## Tnni3, Troponin I, cardiac muscle, Rattus norvegicus

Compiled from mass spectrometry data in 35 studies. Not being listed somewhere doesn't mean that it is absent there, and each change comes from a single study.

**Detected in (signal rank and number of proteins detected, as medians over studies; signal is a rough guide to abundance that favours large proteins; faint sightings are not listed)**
  heart left ventricle — #41 of 3300 (5 studies, 22 to 120)
  heart ventricle — #37 of 2100 (1 study)
  heart — #38 of 2100 (14 studies, middle half 31 to 45)
  atrial cardiomyocytes — #72 of 4400 (1 study)
  right ventricle — #180 of 3200 (2 studies, 39 to 320)
  left atrium — #300 of 5600 (1 study)
  right atrium — #300 of 5700 (1 study)
  cardiomyocytes — #240 of 3500 (4 studies, 140 to 910)
  left ventricle — #420 of 5400 (1 study)
  cardiomyocyte-neuron co-culture — #570 of 2500 (1 study)
  lung — #1600 of 7600 (2 studies, 1400 to 1800)
  primitive heart tube — #1700 of 7100 (1 study)

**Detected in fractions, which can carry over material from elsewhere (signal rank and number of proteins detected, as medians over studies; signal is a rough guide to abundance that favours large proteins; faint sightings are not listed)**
  right ventricle, mitochondria — #300 of 2500 (1 study)
  heart, mitochondria — #190 of 790 (1 study)

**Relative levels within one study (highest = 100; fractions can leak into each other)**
  heart 100, brain 1

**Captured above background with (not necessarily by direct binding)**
  streptavidin pull-downs from adult rat cardiomyocytes expressing Cavβ2b-V5-APEX2, treated with biotin-phenol; biotinylated (+H2O2) vs non-activated (-H2O2) Cavβ2b-APEX2 pull-down: 4.2× (n=3)
  RFP-Trap pull-downs from neonatal rat ventricular myocytes; PDE3A1-mCherry pull-down vs mCherry alone: 2.3× (n=3)

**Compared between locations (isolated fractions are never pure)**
  Rattus norvegicus; cardiac fibroblasts vs cardiomyocytes: 15× lower (n=3)
  Rattus norvegicus; lung vs kidney: quantified only in lung (n=4)
  Rattus norvegicus; skeletal muscle vs heart: quantified only in heart (n=8, technical repeats)